## Homo sapiens Interleukin-1 receptor-associated kinase 4 (IRAK4) (entries 1 to 171 of 343)

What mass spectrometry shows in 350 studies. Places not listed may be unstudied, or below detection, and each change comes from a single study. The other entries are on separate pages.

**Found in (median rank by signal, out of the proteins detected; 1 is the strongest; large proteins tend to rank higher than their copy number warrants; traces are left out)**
- memory T cells: rank 1300 of 5500 (1 study)
- THP-1 macrophages (Homo sapiens with Vaccinia virus): rank 1600 of 7200 (1 study)
- anterior lens capsule: rank 1400 of 5500 (1 study)
- prostate cancer organoids: rank 1700 of 7100 (1 study)
- RC-K8 cells: rank 1800 of 7800 (1 study)
- platelets: rank 1200 of 3500 (5 studies, 800 to 1400)
- A549-ACE2 cells: rank 1500 of 5700 (1 study)
- peripheral blood mononuclear cells: rank 1700 of 6100 (4 studies, 1000 to 2900)
- bronchial epithelial cells (Homo sapiens with Severe acute respiratory syndrome coronavirus 2): rank 1600 of 5400 (1 study)
- bronchial epithelial cells: rank 1600 of 5500 (1 study)
- OCI-Ly1 cells: rank 1900 of 7900 (1 study)
- bronchial epithelial cells (Homo sapiens with Severe acute respiratory syndrome-related coronavirus): rank 1700 of 5400 (1 study)
- ML-2 cells: rank 1800 of 5800 (1 study)
- naive T cells: rank 1800 of 5400 (1 study)
- dermal microvascular endothelial cells: rank 1900 of 6500 (1 study)
- pancreatic cancer cells: rank 2000 of 6300 (1 study)
- myoblasts: rank 1500 of 3400 (1 study)
- vertebra bone marrow: rank 1900 of 5400 (1 study)
- MOLM-13 cells: rank 2300 of 7600 (2 studies, 1900 to 2700)
- intermediate monocytes: rank 1700 of 4100 (1 study)
- K029A cells: rank 2200 of 6600 (1 study)
- osteoblasts: rank 2300 of 7100 (1 study)
- CD4+CCR6+ T cells: rank 1900 of 5000 (1 study)
- bone marrow mesenchymal stem cells: rank 2300 of 7100 (1 study)
- keratinocytes: rank 1900 of 4500 (2 studies, 450 to 3400)
- SW1463 cells: rank 2700 of 8600 (1 study)
- prostate tumor orthograft (Homo sapiens with Mus musculus): rank 1500 of 2700 (1 study)
- PL-21 cells: rank 2200 of 5700 (1 study)
- pelvis bone marrow: rank 2200 of 5500 (1 study)
- myoblasts (Homo sapiens with Zika virus): rank 1700 of 3300 (1 study)
- HFFF-TERT fibroblasts: rank 2500 of 6900 (2 studies, 2000 to 3000)
- skin-derived mast cells: rank 1900 of 4100 (1 study)
- colon goblet cells: rank 2500 of 6800 (1 study)
- A2780 cells: rank 2600 of 7300 (1 study)
- leukemic stem/progenitor cells: rank 2800 of 7800 (1 study)
- THP-1 cells: rank 2400 of 6100 (10 studies, middle half 1900 to 3200)
- blood: rank 1900 of 3400 (1 study)
- HFFF-TERT fibroblasts (Homo sapiens with Vaccinia virus): rank 2600 of 6900 (2 studies, 2200 to 3100)
- fibroblasts (Homo sapiens with Murine respirovirus): rank 2700 of 7300 (1 study)
- MV4-11 cells: rank 2600 of 6700 (5 studies, 1300 to 2700)
- SK-MEL-28 cells: rank 3300 of 11000 (1 study)
- bronchoalveolar lavage fluid: rank 2200 of 4600 (1 study)
- lymphoma cell lines: rank 3100 of 9100 (1 study)
- THP-1 macrophages: rank 2400 of 5500 (6 studies, 1400 to 3400)
- JJN-3 cells: rank 3000 of 8400 (1 study)
- mammary epithelial and breast cancer cell lines: rank 2200 of 4300 (1 study)
- Ramos cells: rank 2700 of 6600 (3 studies, 1500 to 2700)
- HFFF-TERT fibroblasts (Homo sapiens with Human betaherpesvirus 5): rank 2900 of 7800 (1 study)
- NB4 cells: rank 2100 of 3800 (1 study)
- HFFF2 cells: rank 2800 of 6700 (1 study)
- MRC-5 cells: rank 2600 of 5900 (1 study)
- NALM-6 cells: rank 3100 of 8100 (1 study)
- CD34+ hematopoietic stem/progenitor cells: rank 2900 of 7000 (1 study)
- colon organoids: rank 3000 of 7500 (1 study)
- NCI-H929 cells: rank 3200 of 8500 (1 study)
- MRC-5 cells (Homo sapiens with Simian adenovirus Y25 with Severe acute respiratory syndrome coronavirus 2): rank 2700 of 5900 (1 study)
- DLD-1 cells: rank 3300 of 8900 (3 studies, 3100 to 5000)
- imBMEP-A cells: rank 2100 of 3500 (1 study)
- OCI cells: rank 1800 of 2600 (1 study)
- synovial membrane: rank 2900 of 7000 (1 study)
- urothelial cells (Homo sapiens with BK polyomavirus): rank 3000 of 7500 (1 study)
- urothelial cells: rank 3100 of 7500 (1 study)
- mesangial cells: rank 2900 of 6800 (1 study)
- monocyte-derived macrophages: rank 2700 of 5800 (5 studies, 2600 to 3100)
- exocrine pancreas: rank 2700 of 5800 (2 studies, 2400 to 3000)
- 3D bone model: rank 2100 of 3300 (1 study)
- blood neutrophils: rank 2300 of 4100 (5 studies, 1200 to 2500)
- pancreas: rank 2800 of 6200 (3 studies, 2800 to 4000)
- HFF-1 cells: rank 3100 of 7200 (2 studies, 2800 to 3300)
- head and neck squamous cell carcinoma tumor: rank 3500 of 9200 (1 study)
- tear fluid: rank 2100 of 3200 (2 studies, 1800 to 2300)
- BT-474 cells: rank 3300 of 8000 (2 studies, 3000 to 3500)
- transplanted colon organoids: rank 3000 of 6700 (1 study)
- U-937 cells: rank 2900 of 6100 (4 studies, 730 to 3600)
- LM2 cells: rank 3100 of 7100 (1 study)
- pleura: rank 2800 of 5500 (1 study)
- pancreatic tumor: rank 3400 of 8200 (2 studies, 3300 to 3500)
- 22Rv1 cells: rank 3100 of 7000 (2 studies, 2800 to 3500)
- MM6 cells: rank 2900 of 5900 (1 study)
- OPM-2 cells: rank 3400 of 8100 (1 study)
- HFFF-TERT fibroblasts (Homo sapiens with human cytomegalovirus): rank 3200 of 7300 (1 study)
- Kasumi-1 cells: rank 2500 of 4500 (3 studies, 2400 to 3400)
- olfactory mucosa: rank 2200 of 3300 (1 study)
- Ishikawa cells: rank 3100 of 6800 (1 study)
- HFFF2 cells (Homo sapiens with Human betaherpesvirus 5): rank 3200 of 6800 (1 study)
- SK-HEP-1 cells: rank 2300 of 3600 (1 study)
- U1 cells (Homo sapiens with Human immunodeficiency virus 1): rank 3100 of 6400 (1 study)
- peripheral blood leukocytes: rank 2500 of 4100 (1 study)
- fibroblasts: rank 2700 of 4700 (3 studies, 1100 to 3100)
- HCCLM3 cells: rank 3000 of 5800 (1 study)
- AML cells: rank 2900 of 5700 (3 studies, 2600 to 4500)
- MCF-7 cells: rank 3200 of 6900 (5 studies, 3100 to 4500)
- neutrophils: rank 2800 of 5000 (1 study)
- HUVEC: rank 3400 of 7500 (4 studies, 2600 to 4500)
- RCC4 cells: rank 3200 of 6300 (1 study)
- T cells: rank 2900 of 5300 (2 studies, 2300 to 3400)
- bone marrow plasma cells: rank 3100 of 5900 (1 study)
- KARPAS-45 cells: rank 2300 of 3400 (1 study)
- mesenchymal stem cells: rank 3300 of 6900 (2 studies)
- SEM cells: rank 3600 of 8100 (1 study)
- osteosarcoma cells: rank 3400 of 7100 (1 study)
- breast tumor: rank 3300 of 6700 (1 study)
- Mono-Mac-6 cells: rank 3100 of 6000 (1 study)
- lung: rank 4000 of 9800 (2 studies)
- renal proximal tubular epithelial cells: rank 3500 of 7500 (1 study)
- HaCaT cells: rank 3500 of 7500 (4 studies, 1700 to 5100)
- DAOY cells: rank 3400 of 7000 (1 study)
- trophectoderm-like cells: rank 3800 of 8600 (1 study)
- K562 cells: rank 3400 of 6900 (17 studies, middle half 2600 to 3600)
- endothelial colony forming cells: rank 3700 of 8300 (1 study)
- EOL-1 cells: rank 3100 of 5900 (1 study)
- EBC-1 cells: rank 3500 of 7100 (1 study)
- IMR-90 cells: rank 3600 of 7500 (1 study)
- chronic lymphocytic leukemia cells: rank 2500 of 3800 (3 studies, 1800 to 2600)
- renal proximal tubular epithelial cells (Homo sapiens with BK polyomavirus): rank 3600 of 7500 (1 study)
- colon: rank 2900 of 4800 (3 studies, 2400 to 4600)
- mobilized peripheral blood CD34+ cells: rank 3800 of 8300 (1 study)
- prostate cancer cells: rank 4100 of 9600 (1 study)
- KMS-34 cells: rank 2900 of 4700 (1 study)
- HCT-15 cells: rank 3100 of 5400 (1 study)
- RS4;11 cells: rank 3200 of 5800 (1 study)
- brain microvascular endothelial cells: rank 3400 of 6500 (2 studies, 3300 to 3500)
- kidney tubular epithelial cells: rank 4000 of 9200 (1 study)
- Jurkat cells: rank 3600 of 7100 (10 studies, middle half 3000 to 4200)
- thoracic aorta: rank 3500 of 6800 (1 study)
- cultured adipocytes: rank 3300 of 6000 (1 study)
- T47D cells: rank 3500 of 6900 (1 study)
- U2OS cells: rank 3900 of 8700 (3 studies, 2900 to 5400)
- MM.1S cells: rank 3400 of 6400 (6 studies, 2900 to 4000)
- KG-1 cells: rank 3300 of 6000 (1 study)
- MCF10A cells: rank 3700 of 7300 (3 studies, 3000 to 5100)
- liver endothelial cells: rank 3900 of 8400 (1 study)
- sperm: rank 3500 of 6800 (2 studies, 2800 to 4300)
- colorectal tumor: rank 3900 of 8000 (2 studies, 3200 to 4500)
- placenta barrier model: rank 3600 of 7000 (1 study)
- pelvis: rank 3200 of 5400 (1 study)
- dermal fibroblasts: rank 3300 of 6100 (4 studies, 3000 to 3600)
- SD-1 cells: rank 3300 of 5700 (1 study)
- H460 cells: rank 3500 of 6500 (1 study)
- SUM159PT cells: rank 3500 of 6400 (1 study)
- OCI-AML2 cells: rank 3400 of 6100 (1 study)
- HEL92.1.7 cells: rank 3300 of 5800 (1 study)
- HEK293T cells: rank 3900 of 8100 (6 studies, 2700 to 6000)
- ME-1 cells: rank 3300 of 5800 (1 study)
- BJ-5ta cells: rank 3500 of 6400 (1 study)
- H1299 cells: rank 3800 of 7500 (2 studies, 3000 to 4700)
- dermal lymphatic endothelial cells: rank 3000 of 4600 (1 study)
- skin fibroblasts: rank 3300 of 5700 (3 studies, 1800 to 3700)
- iPSC-derived microglia: rank 3700 of 6700 (2 studies, 3300 to 4000)
- SaOS-2 cells: rank 3800 of 7000 (1 study)
- VCaP cells: rank 3800 of 7100 (1 study)
- cardiac endothelial cells: rank 4200 of 8400 (1 study)
- iPSC-derived astrocytes: rank 3800 of 6900 (2 studies, 3000 to 4600)
- blood outgrowth endothelial cells: rank 4200 of 8300 (1 study)
- VL-17A cells: rank 3600 of 6100 (1 study)
- Hs 578T cells: rank 3400 of 5500 (1 study)
- OCI-AML3 cells: rank 3600 of 6000 (1 study)
- skin organoid epidermis: rank 3900 of 7100 (1 study)
- BT-549 cells: rank 3900 of 7200 (2 studies, 3600 to 4200)
- articular chondrocytes: rank 3900 of 7200 (1 study)
- embryoid bodies: rank 4400 of 8900 (1 study)
- HFF-1 cells (Homo sapiens with Human betaherpesvirus 5): rank 3300 of 5100 (1 study)
- HL-60 cells: rank 3500 of 5700 (3 studies, 3100 to 3800)
- lung endothelial cells: rank 4300 of 8500 (1 study)
- PLB-985 cells: rank 3600 of 5900 (1 study)
- glioblastoma cells: rank 3900 of 7200 (3 studies, 3600 to 6200)
- MOLT-4 cells: rank 3700 of 6100 (1 study)
- pancreatic islets: rank 3900 of 6900 (1 study)
- valve interstitial cells: rank 4100 of 7600 (1 study)
- kidney endothelial cells: rank 4300 of 8500 (1 study)
- iPSC-derived macrophages: rank 4000 of 7200 (2 studies, 3500 to 4600)